ArgoN domain-containing protein (CELE_Y66D12A.19) in Caenorhabditis elegans [Q95PZ6]

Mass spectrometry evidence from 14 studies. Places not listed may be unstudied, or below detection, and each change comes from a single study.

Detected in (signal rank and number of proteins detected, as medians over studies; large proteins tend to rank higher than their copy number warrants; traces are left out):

gonad	#1300 of 2700 (1 study)
young adult	#1900 of 5400 (1 study)
whole organism	#2400 of 4200 (2 studies, 1900 to 2900)
whole animal	#2800 of 5000 (3 studies, 1900 to 3000)
whole body	#3100 of 5100 (3 studies, 2000 to 3200)

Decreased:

day 6 vs day 0, wild type, in insoluble protein aggregates from Caenorhabditis elegans: 3.8-fold (n=3)
ufd-3 mutant vs wild type, in whole Caenorhabditis elegans worms: 1.5-fold (n=3)

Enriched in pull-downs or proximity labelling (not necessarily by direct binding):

DAF-16::TurboID pull-down vs control line pull-down, wild-type background, in streptavidin pull-downs of biotinylated proteins from whole Caenorhabditis elegans animals: 22-fold (n=3)
TurboID::PRG-1 pull-down vs TurboID::PIE-1 3'UTR control, in TurboID proximity-labelling pull-downs from adult Caenorhabditis elegans: 4.1-fold (n=3)
UV-crosslinked vs non-crosslinked oligo(dT) capture, vhl-1(ok161) mutant, in oligo(dT) pull-downs from young adult vhl-1(ok161) mutant Caenorhabditis elegans worms: quantified only in vhl-1 crosslinked (n=2)